Title: Proteins in decellularized, matrix-enriched omental metastasis tissue from human ovarian cancer [1-183 of 733]

Pieces of omentum carrying ovarian cancer metastases were decellularized to strip away cells while keeping the native extracellular matrix (ECM). The remaining matrix was then enriched further, digested with trypsin and analysed by label-free mass spectrometry. The samples ranged from mostly fatty omentum with little disease to tumour-rich tissue with remodelled stroma, and they are pooled here. The authors used this decellularized matrix as a scaffold to study how tumour ECM shapes macrophage behaviour.

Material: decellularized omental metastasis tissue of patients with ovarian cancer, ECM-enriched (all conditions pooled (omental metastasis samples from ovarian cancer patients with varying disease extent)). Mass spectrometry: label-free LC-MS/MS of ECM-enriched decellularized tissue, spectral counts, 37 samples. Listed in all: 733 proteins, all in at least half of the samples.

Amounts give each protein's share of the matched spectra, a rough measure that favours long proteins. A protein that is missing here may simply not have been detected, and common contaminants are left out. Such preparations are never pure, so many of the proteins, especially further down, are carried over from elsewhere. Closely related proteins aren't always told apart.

• Collagen alpha-3(VI) chain (COL6A3)	3.3%, usual location: secreted and extracellular space
• Myosin-9 (MYH9)	3.1%, usual location: cytoplasm and cytoskeleton
• Basement membrane-specific heparan sulfate proteoglycan core protein (HSPG2)	1.9%, usual location: secreted and extracellular space
• Myosin-11 (MYH11)	1.8%, detected in 36 of 37, usual location: melanosome
• Actin, cytoplasmic 1 (ACTB)	1.3%, usual location: cytoplasm and cytoskeleton
• Filamin-A (FLNA)	1.2%, usual location: cytoplasm and cell cortex
• Collagen alpha-1(XIV) chain (COL14A1)	1.2%, detected in 36 of 37, usual location: secreted and extracellular space
• Plectin (PLEC)	1.1%, usual location: cytoplasm and cytoskeleton
• Myosin-10 (MYH10)	1.1%, usual location: cell projection and lamellipodium
• Vimentin (VIM)	1.1%, usual location: cytoplasm and cytoskeleton
• Lumican (LUM)	1.1%, usual location: secreted and extracellular space
• Spectrin alpha chain, non-erythrocytic 1 (SPTAN1)	0.99%, detected in 36 of 37, usual location: cytoplasm and cytoskeleton
• Fibrillin-1 (FBN1)	0.99%, usual location: secreted and extracellular space
• Fibronectin (FN1)	0.91%, usual location: secreted and extracellular space
• Laminin subunit gamma-1 (LAMC1)	0.89%, usual location: secreted and extracellular space
• Collagen alpha-1(I) chain (COL1A1)	0.89%, usual location: secreted and extracellular space
• Prolargin (PRELP)	0.85%, detected in 36 of 37, usual location: secreted and extracellular space
• Collagen alpha-1(VI) chain (COL6A1)	0.73%, usual location: secreted and extracellular space
• Decorin (DCN)	0.72%, usual location: secreted and extracellular space
• Spectrin beta chain, non-erythrocytic 1 (SPTBN1)	0.71%, usual location: cytoplasm and cytoskeleton
• Mimecan (OGN)	0.7%, usual location: secreted and extracellular space
• ATP synthase F(1) complex subunit beta, mitochondrial (ATP5F1B)	0.69%, usual location: mitochondrion
• Hemoglobin subunit beta (HBB)	0.69%
• Nidogen-2 (NID2)	0.67%, usual location: secreted and extracellular space
• Laminin subunit beta-2 (LAMB2)	0.67%, detected in 35 of 37, usual location: secreted and extracellular space
• Albumin (ALB)	0.64%, detected in 35 of 37, usual location: secreted
• ATP synthase F(1) complex subunit alpha, mitochondrial (ATP5F1A)	0.64%, usual location: mitochondrion and cell membrane
• Biglycan (BGN)	0.63%, usual location: secreted and extracellular space
• Laminin subunit alpha-4 (LAMA4)	0.62%, detected in 36 of 37, usual location: secreted and extracellular space
• Histone H2B type 1-D (H2BC5)	0.61%, usual location: nucleus and chromosome
• Collagen alpha-2(VI) chain (COL6A2)	0.61%, usual location: secreted and extracellular space
• Endoplasmin (HSP90B1)	0.57%, usual location: endoplasmic reticulum and sarcoplasmic reticulum lumen
• Laminin subunit beta-1 (LAMB1)	0.57%, usual location: secreted and extracellular space
• Tubulin beta chain (TUBB)	0.56%, usual location: cytoplasm and cytoskeleton
• Talin-1 (TLN1)	0.56%, usual location: cell projection and ruffle membrane
• Collagen alpha-1(XII) chain (COL12A1)	0.55%, detected in 36 of 37, usual location: secreted and extracellular space
• Complement C3 (C3)	0.53%, usual location: secreted and cell surface
• 60 kDa heat shock protein, mitochondrial (HSPD1)	0.53%, usual location: mitochondrion
• Collagen alpha-2(I) chain (COL1A2)	0.53%, usual location: secreted and extracellular space
• Annexin A2 (ANXA2)	0.51%, usual location: secreted and extracellular space
• Annexin A6 (ANXA6)	0.5%, usual location: cytoplasm and melanosome
• Asporin (ASPN)	0.48%, detected in 36 of 37, usual location: secreted and extracellular space
• Histone H4 (H4C1)	0.48%, usual location: nucleus and chromosome
• Nidogen-1 (NID1)	0.48%, detected in 36 of 37, usual location: secreted and extracellular space
• Unconventional myosin-Ic (MYO1C)	0.46%, usual location: cytoplasm and nucleus
• Trifunctional enzyme subunit alpha, mitochondrial (HADHA)	0.45%, usual location: mitochondrion
• Endoplasmic reticulum chaperone BiP (HSPA5)	0.44%, usual location: endoplasmic reticulum and melanosome
• Alpha-actinin-4 (ACTN4)	0.44%, usual location: nucleus and cytoplasm
• Prelamin-A/C (LMNA)	0.43%, detected in 36 of 37, usual location: nucleus and nucleoplasm
• EMILIN-1 (EMILIN1)	0.43%, usual location: secreted and extracellular space
• Laminin subunit alpha-5 (LAMA5)	0.41%, detected in 35 of 37, usual location: secreted and extracellular space
• Hemoglobin subunit alpha (HBA1)	0.4%
• Perilipin-1 (PLIN1)	0.39%, detected in 30 of 37, usual location: endoplasmic reticulum and lipid droplet
• Tubulin alpha-1B chain (TUBA1B)	0.39%, usual location: cytoplasm and cytoskeleton
• Fatty acid synthase (FASN)	0.39%, detected in 31 of 37, usual location: cytoplasm and melanosome
• Aldehyde dehydrogenase, mitochondrial (ALDH2)	0.38%, detected in 36 of 37, usual location: mitochondrion
• Clathrin heavy chain 1 (CLTC)	0.36%, detected in 36 of 37, usual location: cytoplasmic vesicle membrane and membrane
• Immunoglobulin gamma-1 heavy chain (P0DOX5)	0.36%, usual location: secreted and cell membrane
• Perilipin-4 (PLIN4)	0.36%, detected in 32 of 37, usual location: cell membrane and cytoplasm
• Annexin A1 (ANXA1)	0.35%, detected in 36 of 37, usual location: nucleus and cytoplasm
• Protein-glutamine gamma-glutamyltransferase 2 (TGM2)	0.34%, usual location: cytoplasm and cytosol
• Fibrinogen beta chain (FGB)	0.34%, usual location: secreted
• Cytoplasmic dynein 1 heavy chain 1 (DYNC1H1)	0.34%, usual location: cytoplasm and cytoskeleton
• Annexin A5 (ANXA5)	0.33%
• Fructose-bisphosphate aldolase A (ALDOA)	0.32%, usual location: cytoplasm and myofibril
• Amine oxidase [copper-containing] 3 (AOC3)	0.32%, detected in 32 of 37, usual location: cell membrane
• Immunoglobulin kappa light chain (P0DOX7)	0.32%, usual location: secreted and cell membrane
• EH domain-containing protein 2 (EHD2)	0.31%, detected in 34 of 37, usual location: cell membrane and membrane
• Keratin, type II cytoskeletal 8 (KRT8)	0.31%, detected in 34 of 37, usual location: cytoplasm and nucleus
• Tenascin-X (TNXB)	0.31%, detected in 31 of 37, usual location: secreted and extracellular space
• Major vault protein (MVP)	0.3%, usual location: cytoplasm and nucleus
• Serpin H1 (SERPINH1)	0.29%, usual location: endoplasmic reticulum
• Pyruvate kinase PKM (PKM)	0.28%, usual location: cytoplasm and nucleus
• Heat shock protein HSP 90-alpha (HSP90AA1)	0.28%, usual location: nucleus and cytoplasm
• Actin, aortic smooth muscle (ACTA2)	0.28%, usual location: cytoplasm and cytoskeleton
• Non-selective voltage-gated ion channel VDAC1 (VDAC1)	0.28%, usual location: mitochondrion and cell membrane
• Protein disulfide-isomerase (P4HB)	0.28%, usual location: endoplasmic reticulum and melanosome
• Dermatopontin (DPT)	0.28%, usual location: secreted and extracellular space
• Ras GTPase-activating-like protein IQGAP1 (IQGAP1)	0.28%, detected in 33 of 37, usual location: cell membrane and nucleus
• Fibrinogen gamma chain (FGG)	0.27%, usual location: secreted
• Heat shock 70 kDa protein 1A (HSPA1A)	0.27%, usual location: cytoplasm and nucleus
• Prohibitin-2 (PHB2)	0.26%, usual location: mitochondrion and cytoplasm
• Keratin, type I cytoskeletal 19 (KRT19)	0.26%, detected in 36 of 37
• Protein disulfide-isomerase A3 (PDIA3)	0.25%, usual location: endoplasmic reticulum and melanosome
• Transforming growth factor-beta-induced protein ig-h3 (TGFBI)	0.25%, usual location: secreted and extracellular space
• Myoferlin (MYOF)	0.25%, detected in 36 of 37, usual location: cell membrane and nucleus
• All-trans-retinol dehydrogenase [NAD(+)] ADH1B (ADH1B)	0.25%, detected in 33 of 37, usual location: cytoplasm
• Heat shock cognate 71 kDa protein (HSPA8)	0.25%, usual location: cytoplasm and melanosome
• Dolichyl-diphosphooligosaccharide--protein glycosyltransferase subunit 1 (RPN1)	0.25%, usual location: endoplasmic reticulum and melanosome
• Periostin (POSTN)	0.25%, detected in 36 of 37, usual location: Golgi and secreted
• Apolipoprotein A-I (APOA1)	0.25%, detected in 36 of 37, usual location: secreted
• Phosphoglycerate kinase 1 (PGK1)	0.25%, detected in 34 of 37, usual location: cytoplasm and cytosol
• Immunoglobulin heavy constant mu (IGHM)	0.24%, detected in 36 of 37, usual location: secreted and cell membrane
• Cytoskeleton-associated protein 4 (CKAP4)	0.24%, detected in 36 of 37, usual location: endoplasmic reticulum and cell membrane
• Prohibitin 1 (PHB1)	0.24%, usual location: mitochondrion and nucleus
• Long-chain-fatty-acid--CoA ligase 1 (ACSL1)	0.24%, detected in 32 of 37, usual location: mitochondrion and peroxisome
• Elongation factor Tu, mitochondrial (TUFM)	0.24%, usual location: mitochondrion
• Myosin light polypeptide 6 (MYL6)	0.24%
• Tenascin (TNC)	0.23%, detected in 32 of 37, usual location: secreted and extracellular space
• Trifunctional enzyme subunit beta, mitochondrial (HADHB)	0.23%, usual location: mitochondrion and endoplasmic reticulum
• Gelsolin (GSN)	0.23%, usual location: cytoplasm and cytoskeleton
• Glyceraldehyde-3-phosphate dehydrogenase (GAPDH)	0.23%, usual location: cytoplasm and cytosol
• Integrin beta-1 (ITGB1)	0.23%, detected in 36 of 37, usual location: cell membrane and cell projection
• Elongation factor 1-alpha 1 (EEF1A1)	0.23%, usual location: cytoplasm and nucleus
• Very long-chain specific acyl-CoA dehydrogenase, mitochondrial (ACADVL)	0.23%, usual location: mitochondrion
• MICOS complex subunit MIC60 (IMMT)	0.23%, detected in 36 of 37, usual location: mitochondrion
• Aconitate hydratase, mitochondrial (ACO2)	0.22%, detected in 35 of 37, usual location: mitochondrion
• Myosin regulatory light chain 12A (MYL12A)	0.22%
• Fibrinogen alpha chain (FGA)	0.22%, detected in 36 of 37, usual location: secreted
• Stress-70 protein, mitochondrial (HSPA9)	0.22%, detected in 36 of 37, usual location: mitochondrion and nucleus
• Transgelin (TAGLN)	0.22%, usual location: cytoplasm
• Alpha-enolase (ENO1)	0.22%, detected in 36 of 37, usual location: cytoplasm and cell membrane
• Olfactomedin-like protein 1 (OLFML1)	0.21%, detected in 35 of 37, usual location: secreted
• NAD(P) transhydrogenase, mitochondrial (NNT)	0.21%, detected in 35 of 37, usual location: mitochondrion
• Alpha-1-antitrypsin (SERPINA1)	0.21%, detected in 36 of 37, usual location: secreted and endoplasmic reticulum
• Collagen alpha-2(IV) chain (COL4A2)	0.21%, usual location: secreted and extracellular space
• Complement C4-A (C4A)	0.21%, detected in 35 of 37, usual location: secreted and synapse
• Platelet glycoprotein 4 (CD36)	0.2%, detected in 34 of 37, usual location: cell membrane and membrane raft
• Guanine nucleotide-binding protein G(i) subunit alpha-2 (GNAI2)	0.19%, usual location: cytoplasm and cytoskeleton
• Heat shock protein beta-1 (HSPB1)	0.19%, usual location: cytoplasm and nucleus
• Vinculin (VCL)	0.19%, detected in 31 of 37, usual location: cell membrane and cell junction
• Electron transfer flavoprotein subunit alpha, mitochondrial (ETFA)	0.19%, detected in 35 of 37, usual location: mitochondrion
• Clusterin (CLU)	0.19%, usual location: secreted and cytoplasm
• Fatty acid-binding protein, adipocyte (FABP4)	0.19%, detected in 33 of 37, usual location: cytoplasm and nucleus
• 14-3-3 protein epsilon (YWHAE)	0.18%, detected in 35 of 37, usual location: nucleus and cytoplasm
• Glutamate dehydrogenase 1, mitochondrial (GLUD1)	0.18%, usual location: mitochondrion and endoplasmic reticulum
• Isocitrate dehydrogenase [NADP], mitochondrial (IDH2)	0.18%, usual location: mitochondrion
• ATP synthase F(1) complex subunit gamma, mitochondrial (ATP5F1C)	0.18%, usual location: mitochondrion
• Histone H3.3 (H3-3A)	0.18%, usual location: nucleus and chromosome
• Calreticulin (CALR)	0.18%, detected in 36 of 37, usual location: endoplasmic reticulum and cytoplasm
• ADP/ATP translocase 2 (SLC25A5)	0.18%, usual location: mitochondrion and membrane
• Calnexin (CANX)	0.18%, usual location: endoplasmic reticulum and mitochondrion
• Alpha-actinin-1 (ACTN1)	0.17%, detected in 35 of 37, usual location: cytoplasm and cytoskeleton
• Neutral alpha-glucosidase AB (GANAB)	0.17%, detected in 35 of 37, usual location: endoplasmic reticulum and Golgi
• Stomatin (STOM)	0.17%, detected in 33 of 37, usual location: cell membrane and cytoplasm
• Collagen alpha-1(III) chain (COL3A1)	0.17%, detected in 35 of 37, usual location: secreted and extracellular space
• Annexin A4 (ANXA4)	0.16%, detected in 34 of 37, usual location: zymogen granule membrane
• Alpha-crystallin B chain (CRYAB)	0.16%, detected in 36 of 37, usual location: cytoplasm and nucleus
• Coagulation factor XIII A chain (F13A1)	0.16%, detected in 35 of 37, usual location: cytoplasm and secreted
• Citrate synthase, mitochondrial (CS)	0.16%, detected in 35 of 37, usual location: mitochondrion
• Ras-related protein Rab-1A (RAB1A)	0.16%, usual location: Golgi and endoplasmic reticulum
• Moesin (MSN)	0.16%, detected in 36 of 37, usual location: cell membrane and cytoplasm
• von Willebrand factor (VWF)	0.16%, detected in 30 of 37, usual location: secreted and extracellular space
• Peroxiredoxin-6 (PRDX6)	0.15%, detected in 33 of 37, usual location: cytoplasm and lysosome
• Neuroblast differentiation-associated protein AHNAK (AHNAK)	0.15%, detected in 33 of 37, usual location: nucleus
• Alpha-2-macroglobulin (A2M)	0.15%, detected in 31 of 37, usual location: secreted
• Inter-alpha-trypsin inhibitor heavy chain H2 (ITIH2)	0.15%, detected in 33 of 37, usual location: secreted
• Galectin-1 (LGALS1)	0.15%, usual location: secreted and extracellular space
• Histone H2A.Z (H2AZ1)	0.15%, usual location: nucleus and chromosome
• ATP synthase peripheral stalk subunit OSCP, mitochondrial (ATP5PO)	0.15%, usual location: mitochondrion
• DNA-dependent protein kinase catalytic subunit (PRKDC)	0.15%, detected in 29 of 37, usual location: nucleus and nucleolus
• Epoxide hydrolase 1 (EPHX1)	0.14%, usual location: microsome membrane and endoplasmic reticulum
• X-ray repair cross-complementing protein 6 (XRCC6)	0.14%, detected in 34 of 37, usual location: nucleus and chromosome
• 2-oxoglutarate dehydrogenase complex component E1 (OGDH)	0.14%, detected in 31 of 37, usual location: mitochondrion and nucleus
• Peroxiredoxin-1 (PRDX1)	0.14%, usual location: cytoplasm and melanosome
• NADH-cytochrome b5 reductase 3 (CYB5R3)	0.14%, detected in 36 of 37, usual location: endoplasmic reticulum and mitochondrion
• Immunoglobulin heavy constant alpha 1 (IGHA1)	0.14%, detected in 36 of 37, usual location: secreted and cell membrane
• Profilin-1 (PFN1)	0.14%, detected in 34 of 37, usual location: cytoplasm and cytoskeleton
• Band 3 anion transport protein (SLC4A1)	0.14%, detected in 31 of 37, usual location: cell membrane and basolateral cell membrane
• Dolichyl-diphosphooligosaccharide--protein glycosyltransferase subunit 2 (RPN2)	0.14%, usual location: endoplasmic reticulum
• Myeloperoxidase (MPO)	0.13%, detected in 28 of 37, usual location: lysosome
• Small ribosomal subunit protein uS3 (RPS3)	0.13%, detected in 36 of 37, usual location: cytoplasm and nucleus
• Keratin, type I cytoskeletal 18 (KRT18)	0.13%, detected in 30 of 37, usual location: nucleus and cytoplasm
• Caveolin-1 (CAV1)	0.13%, usual location: Golgi and cell membrane
• Adipocyte plasma membrane-associated protein (APMAP)	0.13%, usual location: membrane
• T-complex protein 1 subunit beta (CCT2)	0.13%, detected in 33 of 37, usual location: cytoplasm
• Agrin (AGRN)	0.13%, detected in 32 of 37, usual location: secreted and extracellular space
• Dihydrolipoyllysine-residue succinyltransferase component of 2-oxoglutarate dehydrogenase complex, mitochondrial (DLST)	0.13%, detected in 36 of 37, usual location: mitochondrion and nucleus
• Versican core protein (VCAN)	0.13%, detected in 35 of 37, usual location: secreted and extracellular space
• Methylmalonate-semialdehyde/malonate-semialdehyde dehydrogenase [acylating], mitochondrial (ALDH6A1)	0.13%, detected in 32 of 37, usual location: mitochondrion
• Apolipoprotein B-100 (APOB)	0.13%, detected in 29 of 37, usual location: cytoplasm and secreted
• Desmin (DES)	0.13%, detected in 30 of 37, usual location: cytoplasm and myofibril
• Electron transfer flavoprotein subunit beta (ETFB)	0.13%, detected in 36 of 37, usual location: mitochondrion
• Erlin-2 (ERLIN2)	0.12%, detected in 36 of 37, usual location: endoplasmic reticulum
• Caveolae-associated protein 1 (CAVIN1)	0.12%, detected in 33 of 37, usual location: membrane and caveola
• Pyruvate carboxylase, mitochondrial (PC)	0.12%, detected in 27 of 37, usual location: mitochondrion
• Mast cell carboxypeptidase A (CPA3)	0.12%, detected in 32 of 37, usual location: cytoplasmic vesicle and secretory vesicle
• Sodium/potassium-transporting ATPase subunit alpha-1 (ATP1A1)	0.12%, detected in 33 of 37, usual location: cell membrane and basolateral cell membrane
• Enoyl-CoA hydratase, mitochondrial (ECHS1)	0.12%, detected in 31 of 37, usual location: mitochondrion
• L-lactate dehydrogenase A chain (LDHA)	0.12%, detected in 34 of 37, usual location: cytoplasm
• Heat shock protein HSP 90-beta (HSP90AB1)	0.12%, usual location: cytoplasm and melanosome
• Lactotransferrin (LTF)	0.12%, detected in 25 of 37, usual location: secreted and cytoplasmic granule
• Protein disulfide-isomerase A4 (PDIA4)	0.12%, detected in 29 of 37, usual location: endoplasmic reticulum and melanosome

Matrix proteins rank high: collagens VI, XIV, I and XII, the basement-membrane components perlecan (HSPG2), laminins and nidogens, and small leucine-rich proteoglycans such as lumican, decorin, prolargin, mimecan, biglycan and asporin. Cytoskeletal proteins (myosins 9, 10 and 11, actin, filamin A, plectin), mitochondrial ATP synthase subunits and histones also rank high, with myosin-9 second only to collagen VI, so decellularization left substantial cellular material behind. Haemoglobin, albumin and complement C3 come from blood and plasma that remained in the tissue. Values are each protein's share of the total spectral counts, not absolute amounts.